Mus musculus Pin4 – Peptidyl-prolyl cis-trans isomerase NIMA-interacting 4 (entries 1 to 151 of 303)

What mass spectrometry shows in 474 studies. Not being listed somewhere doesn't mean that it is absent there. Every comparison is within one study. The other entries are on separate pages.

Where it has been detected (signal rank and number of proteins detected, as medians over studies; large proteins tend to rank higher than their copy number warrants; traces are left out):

• MIN6 cells | #220 of 8300 (1 study)
• pancreatic cancer cells | #660 of 7100 (1 study)
• mini-oocytes | #620 of 6000 (1 study)
• small cell lung cancer cells | #780 of 5700 (1 study)
• neuroblastoma tumor | #1000 of 8200 (2 studies, 910 to 1200)
• Hoxb8 progenitor cells | #860 of 4800 (1 study)
• BMA3.1A7 cells | #1000 of 5500 (1 study)
• primary myoblasts | #1100 of 6000 (1 study)
• pancreas | #1200 of 7400 (2 studies, 1100 to 1300)
• neural stem cells | #950 of 4000 (3 studies, 600 to 2800)
• posterior presomitic mesoderm | #1300 of 7400 (1 study)
• NSC-34 cells | #1200 of 6300 (1 study)
• muscle stem cells | #1200 of 5900 (2 studies, 1000 to 1300)
• Hepa 1-6 cells | #1200 of 6100 (2 studies, 560 to 1900)
• somites | #1300 of 7500 (1 study)
• CD8+ T cells | #1300 of 6600 (13 studies, middle half 1200 to 2300)
• Pfa1 cells | #1000 of 4100 (1 study)
• blood myeloid cells | #1300 of 6000 (1 study)
• anterior presomitic mesoderm | #1500 of 7500 (1 study)
• CD4+ T cells | #1300 of 6100 (9 studies, middle half 1000 to 2100)
• oocytes | #1000 of 3600 (3 studies, 880 to 1100)
• tenocytes | #1400 of 6200 (1 study)
• pancreatic epithelial cells | #1300 of 5400 (1 study)
• pluripotent stem cells | #1500 of 7000 (1 study)
• lung adenocarcinoma cells | #1300 of 5500 (1 study)
• paw skin | #1500 of 6900 (2 studies, 1100 to 2000)
• full-grown oocytes | #1000 of 3200 (2 studies, 640 to 1400)
• immortalized bone marrow-derived macrophages | #1200 of 4400 (5 studies, 530 to 1800)
• thymus | #1700 of 7900 (2 studies, 1100 to 2300)
• GT1-7 cells | #1200 of 3700 (1 study)
• leukemia stem cells | #1500 of 6100 (2 studies, 1400 to 1600)
• BV-2 cells | #1500 of 6000 (5 studies, 600 to 2100)
• J774A.1 cells | #1500 of 5900 (1 study)
• bone marrow monocytes | #1300 of 4100 (1 study)
• AML12 cells | #1500 of 5600 (2 studies, 1300 to 1600)
• spinal cord stem cell cultures | #1400 of 4900 (1 study)
• renal proximal tubule cells | #910 of 2000 (1 study)
• lens | #1100 of 3100 (2 studies, 940 to 1300)
• MPC3 cells | #1000 of 2500 (1 study)
• RIL-175 cells | #900 of 1900 (1 study)
• pre-B cells | #1100 of 3000 (2 studies, 660 to 1600)
• B16-F10 cells | #1800 of 7400 (1 study)
• cultured microglia | #1800 of 7000 (1 study)
• spinal cord neural stem cells | #1600 of 5400 (1 study)
• embryonic cerebral cortex | #1700 of 6200 (2 studies, 1600 to 1700)
• osteoclasts | #1300 of 3400 (1 study)
• LM3 cells | #1700 of 5800 (1 study)
• jejunum | #1800 of 6700 (2 studies, 1600 to 2000)
• Neuro-2a cells | #1900 of 7200 (2 studies)
• rod photoreceptors | #740 of 1100 (1 study)
• tibialis anterior muscle | #990 of 1900 (1 study)
• preMegE bone marrow progenitors | #1500 of 4200 (1 study)
• muscle | #1400 of 3500 (1 study)
• T cells | #1800 of 6100 (3 studies, 1300 to 2600)
• Hoxb8-FL cells | #1200 of 2600 (1 study)
• oocytes and preimplantation embryos | #1200 of 2600 (1 study)
• marginal zone B cells | #1600 of 4900 (1 study)
• splenic marginal zone B cells | #1700 of 4900 (1 study)
• Paneth cells (Mus musculus with Salmonella enterica) | #1600 of 4600 (1 study)
• cortical cultures | #1200 of 2700 (2 studies, 400 to 2000)
• embryonic stem cells | #1700 of 5000 (25 studies, middle half 1400 to 1900)
• spinal cord | #1700 of 5300 (2 studies, 1400 to 2100)
• morula | #1600 of 4300 (2 studies, 1100 to 2000)
• blood progenitor cells | #2200 of 8300 (1 study)
• head | #1800 of 5800 (1 study)
• bone marrow | #2100 of 7600 (2 studies, 1900 to 2300)
• naive CD4+ T cells | #1300 of 3100 (1 study)
• blastocyst | #1600 of 4400 (3 studies, 1500 to 2000)
• Paneth cells | #1700 of 4600 (1 study)
• spleen | #2200 of 7800 (8 studies, middle half 2000 to 2400)
• gonadal white adipocytes | #2100 of 7600 (1 study)
• 1-cell embryo | #1200 of 2500 (1 study)
• late 2-cell embryo | #1800 of 5200 (2 studies, 1700 to 1800)
• Hoxb8-derived macrophages | #1800 of 5100 (2 studies, 920 to 2600)
• microglia | #1900 of 6100 (8 studies, middle half 1700 to 2300)
• hematopoietic progenitor cells | #2000 of 6600 (1 study)
• peritoneal exudate cells | #1700 of 4700 (1 study)
• bone marrow-derived macrophages | #1900 of 5600 (10 studies, middle half 1800 to 2100)
• Ba/F3 cells | #1800 of 5300 (2 studies, 1500 to 2200)
• mast cells | #2100 of 6600 (1 study)
• embryo | #1900 of 5400 (2 studies, 1800 to 2000)
• immortalized macrophages | #1500 of 3400 (2 studies, 590 to 2400)
• Hoxb8-derived neutrophils | #1600 of 3900 (1 study)
• late 1-cell embryo | #1900 of 5200 (2 studies, 1700 to 2000)
• CGR8 cells | #2000 of 6000 (1 study)
• embryonic fibroblasts | #1900 of 5500 (23 studies, middle half 1300 to 2500)
• inhibitory forebrain neurons | #1600 of 3800 (1 study)
• colon | #2400 of 8200 (4 studies, 2200 to 4200)
• N9 microglia | #2100 of 6300 (1 study)
• spleen B cells | #2000 of 5900 (2 studies, 1700 to 2400)
• spermatogonia | #2300 of 7300 (1 study)
• preCFU-E bone marrow progenitors | #1800 of 4400 (1 study)
• NCU10K cells | #1600 of 3600 (1 study)
• calvarial osteoblasts | #1900 of 4800 (1 study)
• MII oocytes | #1900 of 5200 (3 studies, 1200 to 2100)
• lineage-negative bone marrow cells | #1700 of 4000 (1 study)
• neocortex | #2000 of 5100 (1 study)
• intestine | #2400 of 7600 (3 studies, 2000 to 2900)
• aorta | #1800 of 4400 (3 studies, 1200 to 2400)
• primary hepatocytes | #1900 of 4900 (2 studies, 1800 to 2000)
• forepaw | #1200 of 1800 (1 study)
• CLU177 cells | #1800 of 4100 (1 study)
• NIH-3T3 cells | #1900 of 4600 (8 studies, middle half 1700 to 2000)
• colon (Mus musculus with Citrobacter rodentium) | #1900 of 4700 (1 study)
• B16 cells | #2100 of 5600 (1 study)
• femur | #2200 of 6200 (1 study)
• cortical neurons (Mus musculus with West Nile virus) | #2000 of 4800 (1 study)
• MutuDC cells | #2300 of 6400 (1 study)
• B cells | #2300 of 6800 (2 studies, 1700 to 3000)
• IMG microglial cells | #2500 of 7700 (2 studies, 2100 to 2900)
• mammary tumor cells | #1500 of 2700 (1 study)
• cytotoxic T cells | #2300 of 6600 (5 studies, 1300 to 2600)
• MEF cells | #2000 of 5100 (1 study)
• CT26 cells | #1300 of 2100 (1 study)
• pericytes | #2000 of 5000 (1 study)
• cortex | #2400 of 6700 (1 study)
• frontal cortex | #2100 of 5400 (2 studies, 1700 to 2500)
• retinal progenitor cells | #2000 of 4700 (1 study)
• gastruloids | #2100 of 5000 (1 study)
• intestinal organoids | #2100 of 5300 (2 studies, 1800 to 2500)
• heart infarct border zone | #1600 of 2900 (1 study)
• cardiac outflow tract | #2300 of 6200 (1 study)
• KPK cells | #1800 of 3700 (1 study)
• skeletal muscle | #1800 of 3700 (10 studies, middle half 1600 to 1900)
• synovial fluid cells | #1700 of 3100 (1 study)
• naive CD8+ T cells | #2000 of 4700 (2 studies)
• C2C12 cells | #2300 of 6100 (2 studies, 1800 to 2800)
• lymph node T cells | #2500 of 7000 (1 study)
• cortical cultures (Mus musculus with Human alphaherpesvirus 1) | #1900 of 4100 (1 study)
• Th2 cells | #2500 of 7200 (2 studies, 2000 to 3000)
• retina | #2000 of 4600 (8 studies, middle half 1600 to 2400)
• bone marrow pro/pre-B cells | #1900 of 4200 (1 study)
• LLC cells | #2200 of 5500 (1 study)
• forebrain excitatory neurons | #2100 of 4700 (1 study)
• bone marrow inflammatory monocytes | #2500 of 6700 (1 study)
• reticulocytes | #1400 of 2000 (1 study)
• activated B cells | #2700 of 7800 (2 studies, 2400 to 3000)
• thoracic aorta | #2700 of 7900 (1 study)
• alveolar macrophages | #2000 of 4000 (1 study)
• RAW264.7 cells | #2200 of 5300 (3 studies, 1200 to 2300)
• iKras PDAC cells | #2200 of 5100 (1 study)
• peritoneal macrophages | #2600 of 6800 (1 study)
• pelvis | #2500 of 6100 (1 study)
• natural killer cells | #2100 of 4600 (2 studies, 1200 to 3000)
• quadriceps muscle | #2000 of 4200 (2 studies, 1400 to 2700)
• kidney glomerulus | #3000 of 8800 (1 study)
• granulosa cells | #1800 of 3200 (1 study)
• glomerulus | #2500 of 6300 (3 studies, 1400 to 5800)
• olfactory bulb | #2300 of 5200 (2 studies, 2100 to 2500)
• neural retina | #2600 of 6200 (2 studies, 1500 to 3600)
• prostate | #1800 of 3100 (2 studies, 1700 to 1900)